**Metabolic enzyme changes after c-Myc expression in immortalized human TIG-3 fibroblasts**

Human TIG-3 fibroblasts immortalized with hTERT and the SV40 T antigens were further transformed by expressing the c-Myc transcription factor. Myc drives growth programmes, including nucleotide synthesis and glycolysis. Myc-expressing and immortalized parent cells were compared by targeted MRM quantification of metabolic enzymes against heavy recombinant protein standards.

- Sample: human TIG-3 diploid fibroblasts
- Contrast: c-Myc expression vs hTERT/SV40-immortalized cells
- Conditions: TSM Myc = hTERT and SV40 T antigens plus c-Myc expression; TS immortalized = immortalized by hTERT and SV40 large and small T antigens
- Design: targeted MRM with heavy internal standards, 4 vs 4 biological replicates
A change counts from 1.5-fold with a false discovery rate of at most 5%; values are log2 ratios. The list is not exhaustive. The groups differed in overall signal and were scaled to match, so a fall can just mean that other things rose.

Of 23 proteins compared, 3 were higher and 1 lower in “TSM Myc” than in “TS immortalized”.

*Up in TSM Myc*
HCCS (Holocytochrome c-type synthase): +1.2, 4/4 agree, q=0.0002; RPIA (Ribose-5-phosphate isomerase): +1.2, 4/4 agree, q=0.0002.

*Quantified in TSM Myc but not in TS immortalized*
SPHK1 (Sphingosine kinase 1): 4/4 replicates.

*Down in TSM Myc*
HMGCL (Hydroxymethylglutaryl-CoA lyase, mitochondrial): -1.5, 4/4 agree, q=0.001.

Sphingosine kinase 1 was detected in the Myc line but not in the immortalized parent cells. Holocytochrome c synthase and RPIA rise, while HMGCL, a mitochondrial ketogenesis enzyme, falls. The RAS-transformed line shows most of the same shifts, so they may reflect oncogenic transformation in general rather than Myc specifically.